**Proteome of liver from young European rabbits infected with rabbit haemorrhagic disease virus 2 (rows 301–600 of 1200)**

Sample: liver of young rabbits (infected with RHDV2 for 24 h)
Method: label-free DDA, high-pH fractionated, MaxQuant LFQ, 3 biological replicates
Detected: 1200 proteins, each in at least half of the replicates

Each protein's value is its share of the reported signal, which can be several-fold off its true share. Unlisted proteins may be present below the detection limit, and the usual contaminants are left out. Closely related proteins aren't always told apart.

Rank	Id	Protein name	Abundance (%)
301	CCT3	T-complex protein 1 subunit gamma	0.032
302	GALM	Aldose 1-epimerase	0.032
303	G1TGI3	Sulfotransferase	0.032
304	GSR	Glutathione-disulfide reductase	0.032
305	RPL30	Large ribosomal subunit protein eL30	0.031
306	G1TKG2	Isochorismatase domain-containing protein	0.031
307	DHRS1	Dehydrogenase/reductase 1	0.031
308	GCKR	Glucokinase regulator	0.031
309	SLC25A4	ADP/ATP translocase 1	0.031
310	MT-ATP8	ATP synthase F(0) complex subunit 8	0.03
311	TLN1	Talin 1	0.03
312	G1SCP8	FERM domain-containing protein	0.03
313	ICE2	Annexin	0.03
314	PHGDH	D-3-phosphoglycerate dehydrogenase	0.03
315	NCL	Nucleolin	0.03
316	A0A5F9C312	Aldo_ket_red domain-containing protein	0.03
317	MMUT	Methylmalonyl-CoA isomerase	0.03
318	CTH	Cystathionine gamma-lyase	0.029
319	G1TLA5	Aldo_ket_red domain-containing protein	0.029
320	GPI	Glucose-6-phosphate isomerase	0.029
321	HSP90B1	Endoplasmin	0.029
322	HYOU1	Hypoxia up-regulated 1	0.029
323	QDPR	Quinoid dihydropteridine reductase	0.029
324	DPYD	Dihydropyrimidine dehydrogenase	0.029
325	FDPS	Farnesyl diphosphate synthase	0.028
326	G1U5N7	RRM domain-containing protein	0.028
327	CCT7	T-complex protein 1 subunit eta	0.028
328	CPT2	Carnitine palmitoyltransferase 2	0.028
329	A0A5F9DS95	Carboxylic ester hydrolase	0.027
330	ADH5	Alcohol dehydrogenase class-3	0.027
331	SFPQ	Splicing factor proline and glutamine rich	0.026
332	HSP90AB1	Heat shock protein HSP 90-beta	0.026
333	G1TDC3	Gal_mutarotas_2 domain-containing protein	0.026
334	CARKD	ATP-dependent (S)-NAD(P)H-hydrate dehydratase	0.026
335	MYBBP1A	MYB binding protein 1a	0.026
336	ENOSF1	Enolase superfamily member 1	0.026
337	HIBADH	3-hydroxyisobutyrate dehydrogenase	0.026
338	HP1BP3	Heterochromatin protein 1-binding protein 3	0.026
339	DPYS	Dihydropyrimidinase	0.026
340	SLC45A2	Solute carrier family 45 member 2	0.026
341	H1-1	H1.1 linker histone, cluster member	0.026
342	PSMD11	Proteasome 26S subunit, non-ATPase 11	0.026
343	GRHPR	Glyoxylate and hydroxypyruvate reductase	0.026
344	PAPSS2	3-phosphoadenosine-5-phosphosulfate synthase	0.026
345	RPS17	Small ribosomal subunit protein eS17	0.025
346	RPSA	Small ribosomal subunit protein uS2	0.025
347	AMT	Aminomethyltransferase	0.025
348	G1TCQ2	Fatty acid-binding protein 1	0.025
349	YBX1	Y-box-binding protein 1	0.025
350	RPS15A	Small ribosomal subunit protein uS8	0.025
351	SLC25A13	Solute carrier family 25 member 13	0.025
352	BLVRB	Biliverdin reductase B	0.025
353	ETFA	Electron transfer flavoprotein subunit alpha	0.025
354	TUBB	Tubulin beta chain	0.025
355	UOX	Uricase	0.024
356	A0A5F9C0M1	Phytanoyl-CoA dioxygenase, peroxisomal	0.024
357	NXN	Glyoxalase domain-containing protein 4	0.024
358	G1TXQ6	ADP-ribosylation factor	0.024
359	APEH	Acylamino-acid-releasing enzyme	0.023
360	DHX15	RNA helicase	0.023
361	G1TNS4	Tubulin alpha chain	0.023
362	G1SYA5	S-formylglutathione hydrolase	0.023
363	GGH	Folate gamma-glutamyl hydrolase	0.023
364	G1T3W8	Elongin-A	0.023
365	RPS27A	Ubiquitin-ribosomal protein eS31 fusion protein	0.022
366	METTL7A	Methyltransferase like 7A	0.022
367	SEC31A	SEC31 homolog A, COPII coat complex component	0.022
368	A0A5F9DP87	UDP-glucuronosyltransferase	0.022
369	RAC1	Rac family small GTPase 1	0.021
370	G1U7G6	Succinate dehydrogenase [ubiquinone] flavoprotein subunit, mitochondrial	0.021
371	A0A5F9C8S6	Sulfurtransferase	0.021
372	HACL1	2-hydroxyacyl-CoA lyase 1	0.021
373	G1SPR2	Aldo_ket_red domain-containing protein	0.021
374	FARSB	Phenylalanyl-tRNA synthetase beta subunit	0.021
375	STARD10	StAR related lipid transfer domain containing 10	0.02
376	HNRNPL	Heterogeneous nuclear ribonucleoprotein L	0.02
377	RPL12	Large ribosomal subunit protein uL11	0.02
378	ACAD10	Acyl-CoA dehydrogenase family member 10	0.02
379	CES3	Carboxylic ester hydrolase	0.02
380	CYP3A6	Cytochrome P450 3A6	0.02
381	HDLBP	High density lipoprotein binding protein	0.02
382	PDIA5	Protein disulfide isomerase family A member 5	0.019
383	ETFDH	Electron transfer flavoprotein-ubiquinone oxidoreductase	0.019
384	CYB5R3	NADH-cytochrome b5 reductase	0.019
385	PSMB1	Proteasome subunit beta	0.019
386	A0A5F9CPU2	N-acyl-L-amino-acid amidohydrolase	0.019
387	A0A5F9DTX6	DSBA domain-containing protein	0.019
388	G1U8P2	Ribosomal protein L19	0.019
389	GALK1	Galactokinase 1	0.019
390	PKLR	Pyruvate kinase	0.019
391	HOGA1	4-hydroxy-2-oxoglutarate aldolase, mitochondrial	0.019
392	PON1	Serum paraoxonase/arylesterase 1	0.019
393	PDIA4	Protein disulfide-isomerase	0.019
394	LSS	Terpene cyclase/mutase family member	0.019
395	TRIM3	Hemopexin	0.019
396	G1TFL3	GTP-binding nuclear protein Ran	0.019
397	TARS1	Threonyl-tRNA synthetase	0.018
398	G1SPB6	Acyl-CoA synthetase long chain family member 1	0.018
399	PSMD2	26S proteasome non-ATPase regulatory subunit 2	0.018
400	APMAP	Adipocyte plasma membrane-associated protein	0.018
401	ABCF1	ATP binding cassette subfamily F member 1	0.018
402	A0A5F9CRJ4	Dynamin-type G domain-containing protein	0.018
403	HOOK1	Hook microtubule tethering protein 1	0.018
404	CYP2C30	Cytochrome P450 2C30	0.017
405	HSPA4	Heat shock protein family A (Hsp70) member 4	0.017
406	ACTR2	Actin-related protein 2	0.017
407	BRCA1	BRCA1 DNA repair associated	0.017
408	ATP5F1C	ATP synthase subunit gamma	0.017
409	TCP1	CCT-alpha	0.017
410	METTL7B	Methyltransferase like 7B	0.017
411	CSNK2A1	Casein kinase II subunit alpha	0.017
412	OAT	Ornithine--oxo-acid aminotransferase	0.017
413	COASY	Coenzyme A synthase	0.017
414	AOC3	Amine oxidase	0.017
415	HSD17B2	Hydroxysteroid 17-beta dehydrogenase 2	0.017
416	G1U2Z9	40S ribosomal protein S2	0.016
417	SCLY	Aminotran_5 domain-containing protein	0.016
418	G1TWZ0	40S ribosomal protein S27	0.016
419	H6PD	GDH/6PGL endoplasmic bifunctional protein	0.016
420	LOC100357112	Glyoxylate reductase/hydroxypyruvate reductase	0.016
421	NUDT12	Nucleoside diphosphate-linked moiety X motif 12	0.016
422	ITIH1	Inter-alpha-trypsin inhibitor heavy chain 1	0.016
423	RPS14	Small ribosomal subunit protein uS11	0.016
424	HDHD3	Haloacid dehalogenase-like hydrolase domain-containing protein 3	0.016
425	DNPEP	Aspartyl aminopeptidase	0.016
426	A0A5F9D464	SEC14 like lipid binding 2	0.016
427	PAFAH1B1	Platelet-activating factor acetylhydrolase IB subunit alpha	0.016
428	G1U346	L-gulono-gamma-lactone oxidase	0.016
429	GCLC	Gamma-ECS	0.015
430	EIF3A	Eukaryotic translation initiation factor 3 subunit A	0.015
431	FKBP4	Peptidyl-prolyl cis-trans isomerase FKBP4	0.015
432	NAT2/NAT1	Arylamine N-acetyltransferase 2	0.015
433	AKR1B10	Aldo-keto reductase family 1 member B10	0.015
434	CMAS	CMP-N-acetylneuraminic acid synthase	0.015
435	HSPD1	60 kDa chaperonin	0.015
436	APOA1BP	NAD(P)H-hydrate epimerase	0.015
437	EIF4G1	Eukaryotic translation initiation factor 4 gamma 1	0.015
438	PGRMC1	Progesterone receptor membrane component 1	0.015
439	A0A5F9CMN8	Metadherin	0.015
440	RPN1	Dolichyl-diphosphooligosaccharide--protein glycosyltransferase subunit 1	0.014
441	RPN2	Dolichyl-diphosphooligosaccharide--protein glycosyltransferase subunit 2	0.014
442	TP53I3	Tumor protein p53 inducible protein 3	0.014
443	IVD	Butyryl-CoA dehydrogenase	0.014
444	PSMA2	Proteasome subunit alpha type	0.014
445	IGHM	Ig gamma chain C region	0.014
446	G1TJ79	Aminotran_1_2 domain-containing protein	0.014
447	SUCLG2	Succinate--CoA ligase	0.014
448	DDX21	RNA helicase	0.014
449	TUFM	Elongation factor Tu	0.014
450	BDH2	3-hydroxybutyrate dehydrogenase 2	0.014
451	FGA	Fibrinogen alpha chain	0.014
452	EIF4A1	Eukaryotic initiation factor 4A-I	0.014
453	CAND1	Cullin associated and neddylation dissociated 1	0.013
454	HNRNPUL2	Heterogeneous nuclear ribonucleoprotein U-like protein 2	0.013
455	CCT2	CCT-beta	0.013
456	MVP	Major vault protein	0.013
457	UGT2C1	UDP-glucuronosyltransferase 2C1	0.013
458	NUDT19	Nucleoside diphosphate-linked moiety X motif 19	0.013
459	G1TEG8	BRO1 domain-containing protein	0.013
460	BCO2	Beta-carotene oxygenase 2	0.013
461	G1U6R8	Alpha-2-macroglobulin	0.013
462	PLS3	Plastin 3	0.013
463	DDOST	Dolichyl-diphosphooligosaccharide--protein glycosyltransferase 48 kDa subunit	0.013
464	G1TNV7	Aminotran_1_2 domain-containing protein	0.013
465	PDIA3	Protein disulfide-isomerase	0.013
466	HNRNPK	Heterogeneous nuclear ribonucleoprotein K	0.013
467	ADK	Adenosine kinase	0.012
468	CYP7B1	Cytochrome P450 family 7 subfamily B member 1	0.012
469	A0A5F9D1L3	MOSC domain-containing protein	0.012
470	G1TS28	unspecific monooxygenase	0.012
471	VARS1	Valyl-tRNA synthetase	0.012
472	EIF3D	Eukaryotic translation initiation factor 3 subunit D	0.012
473	G1TU02	unspecific monooxygenase	0.012
474	SCRN2	Secernin 2	0.012
475	ANXA7	Annexin	0.012
476	EPRS1	Prolyl-tRNA synthetase	0.012
477	PSMB3	Proteasome subunit beta	0.012
478	GPX1	Glutathione peroxidase 1	0.012
479	RAB1A	RAB1A, member RAS oncogene family	0.012
480	NIPSNAP1	Nipsnap homolog 1	0.012
481	G1TX94	Matrin-3	0.011
482	AIFM1	Apoptosis inducing factor mitochondria associated 1	0.011
483	NOP56	NOP56 ribonucleoprotein	0.011
484	ACACB	Acetyl-CoA carboxylase	0.011
485	LIPA	Lipase	0.011
486	SRP72	Signal recognition particle subunit SRP72	0.011
487	ACTN4	Actinin alpha 4	0.011
488	NADK2	NAD kinase 2, mitochondrial	0.011
489	RPL34	Large ribosomal subunit protein eL34	0.011
490	ADHFE1	Alcohol dehydrogenase iron-containing protein 1	0.011
491	G1U654	Nicotinate phosphoribosyltransferase	0.011
492	A0A5F9D9G1	DSBA domain-containing protein	0.011
493	RPS10	Small ribosomal subunit protein eS10	0.011
494	NIT2	Nitrilase family member 2	0.011
495	ARPC4	Actin-related protein 2/3 complex subunit 4	0.011
496	RARS1	Arginine--tRNA ligase, cytoplasmic	0.011
497	NIT1	Nitrilase 1	0.011
498	NSDHL	NAD(P) dependent steroid dehydrogenase-like	0.011
499	CLUH	Clustered mitochondria protein homolog	0.011
500	RPS7	Small ribosomal subunit protein eS7	0.011
501	MVK	Mevalonate kinase	0.01
502	A0A5F9C7E2	Microtubule-associated protein	0.01
503	LTA4H	Leukotriene A(4) hydrolase	0.01
504	CCT6	T-complex protein 1 subunit zeta	0.01
505	XPNPEP1	X-prolyl aminopeptidase 1	0.01
506	ACLY	ATP-citrate synthase	0.01
507	KHK	Ketohexokinase	0.01
508	EIF5B	Eukaryotic translation initiation factor 5B	0.01
509	AGT	Angiotensin 1-10	0.0099
510	ECHDC3	Enoyl-CoA hydratase domain containing 3	0.0098
511	G1SLQ4	Actin related protein 3	0.0095
512	KARS1	Lysine--tRNA ligase	0.0094
513	PSMA3	Proteasome subunit alpha type-3	0.0094
514	RNPEP	Arginyl aminopeptidase	0.0093
515	PEPD	Peptidase D	0.0093
516	PREP	Post-proline cleaving enzyme	0.0093
517	EXT2	Exostosin glycosyltransferase 2	0.0092
518	HNRNPR	Heterogeneous nuclear ribonucleoprotein R	0.0091
519	POR	NADPH--cytochrome P450 reductase	0.009
520	JUP	Junction plakoglobin	0.0089
521	PDIA6	Protein disulfide isomerase family A member 6	0.0088
522	ANXA11	Annexin A11	0.0088
523	A0A5F9DNW8	Small nuclear ribonucleoprotein-associated protein	0.0088
524	PTPA	Serine/threonine-protein phosphatase 2A activator	0.0088
525	UGGT1	UDP-glucose glycoprotein glucosyltransferase 1	0.0087
526	L3HYPDH	Trans-3-hydroxy-L-proline dehydratase	0.0087
527	DDX58	RNA helicase	0.0087
528	CS	Citrate synthase	0.0086
529	PPP1CB	Serine/threonine-protein phosphatase PP1-beta catalytic subunit	0.0086
530	DPP3	Dipeptidyl peptidase 3	0.0086
531	HSPA9	75 kDa glucose-regulated protein	0.0086
532	GYS2	Glycogen [starch] synthase	0.0085
533	G1SU89	FGGY_N domain-containing protein	0.0085
534	HARS1	Histidine--tRNA ligase, cytoplasmic	0.0085
535	RAB14	Ras-related protein Rab-14	0.0084
536	NMT1	Glycylpeptide N-tetradecanoyltransferase	0.0084
537	CP	Ceruloplasmin	0.0083
538	AK3	Nucleoside-diphosphate kinase	0.0083
539	C3	Complement C3 alpha chain	0.0083
540	APOB	Apolipoprotein B	0.0083
541	ADCY10	Mitochondrial pyruvate carrier	0.0083
542	CLPX	Caseinolytic mitochondrial matrix peptidase chaperone subunit	0.0082
543	SAR1A	Secretion associated Ras related GTPase 1A	0.0082
544	G1T7V5	Dihydrolipoyl dehydrogenase	0.0082
545	PSMD1	26S proteasome non-ATPase regulatory subunit 1	0.0082
546	GMPPB	GDP-mannose pyrophosphorylase B	0.0082
547	PSMA1	Proteasome subunit alpha type	0.0082
548	PSMB5	Proteasome subunit beta	0.0081
549	SF3B4	Splicing factor 3b subunit 4	0.008
550	PLG	Plasminogen	0.008
551	CENPV	Centromere protein V	0.008
552	MYO1B	Myosin IB	0.0079
553	NOP58	NOP58 ribonucleoprotein	0.0079
554	CYP27A1	Sterol 26-hydroxylase, mitochondrial	0.0079
555	G1T524	ADP/ATP translocase	0.0078
556	ADAMTS14	ADAM metallopeptidase with thrombospondin type 1 motif 14	0.0078
557	NOP2	SAM_MT_RSMB_NOP domain-containing protein	0.0077
558	PPIA	Peptidyl-prolyl cis-trans isomerase A	0.0077
559	PHB2	Prohibitin	0.0076
560	ANXA1	Annexin A1	0.0076
561	PICALM	Phosphatidylinositol binding clathrin assembly protein	0.0076
562	GLB1	Beta-galactosidase	0.0076
563	DHRS11	Dehydrogenase/reductase 11	0.0076
564	STAT3	Signal transducer and activator of transcription	0.0076
565	OGDH	Oxoglutarate dehydrogenase	0.0076
566	DDX3X	RNA helicase	0.0076
567	RDX	Radixin	0.0075
568	ITIH2	Inter-alpha-trypsin inhibitor heavy chain 2	0.0075
569	DDO	D-aspartate oxidase	0.0075
570	CYP8B1	7-alpha-hydroxycholest-4-en-3-one 12-alpha-hydroxylase	0.0075
571	A0A5F9DE91	Protein-synthesizing GTPase	0.0074
572	G1TR31	Alpha-2-macroglobulin	0.0074
573	PSMD6	26S proteasome non-ATPase regulatory subunit 6	0.0074
574	U3KNV6	Proline dehydrogenase	0.0073
575	SEC14L3	SEC14 like lipid binding 3	0.0073
576	EIF2S2	Eukaryotic translation initiation factor 2 subunit 2	0.0073
577	FBL	Fibrillarin	0.0073
578	MARS1	Methionine--tRNA ligase, cytoplasmic	0.0073
579	ACSM3	Acyl-CoA synthetase medium chain family member 3	0.0072
580	A0A5F9C503	Heat shock protein 90 alpha family class A member 1	0.0072
581	PYGB	Alpha-1,4 glucan phosphorylase	0.0072
582	DARS1	Aspartate--tRNA ligase, cytoplasmic	0.0071
583	COPA	Coatomer subunit alpha	0.0071
584	NANS	N-acetylneuraminate synthase	0.007
585	PSMD14	26S proteasome regulatory subunit RPN11	0.007
586	SRPRB	Signal recognition particle receptor subunit beta	0.007
587	BCAP31	B-cell receptor-associated protein	0.007
588	SNRPD1	Small nuclear ribonucleoprotein Sm D1	0.0069
589	RPS5	Small ribosomal subunit protein uS7	0.0069
590	NPEPPS	Aminopeptidase	0.0069
591	KRT8	IF rod domain-containing protein	0.0069
592	CNDP2	Carnosine dipeptidase 2	0.0069
593	P4HB	Protein disulfide-isomerase	0.0068
594	PDLIM5	PDZ and LIM domain 5	0.0067
595	ISOC1	Isochorismatase domain containing 1	0.0067
596	MT-CO2	Cytochrome c oxidase subunit 2	0.0067
597	SNX2	Sorting nexin-2	0.0066
598	A0A5F9D2D2	ACB domain-containing protein	0.0066
599	PA2G4	Peptidase_M24 domain-containing protein	0.0065
600	DAD1	Dolichyl-diphosphooligosaccharide--protein glycosyltransferase subunit DAD1	0.0065